# RPS7 (Small ribosomal subunit protein eS7) in Oryctolagus cuniculus

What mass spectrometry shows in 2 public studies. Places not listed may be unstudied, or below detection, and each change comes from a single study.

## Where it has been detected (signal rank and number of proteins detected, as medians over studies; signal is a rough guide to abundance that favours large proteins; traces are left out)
- liver	#420 of 1100 (1 study)
- liver (Oryctolagus cuniculus with Rabbit haemorrhagic disease virus)	#500 of 1200 (1 study)
- heart left ventricle	#1300 of 4300 (1 study)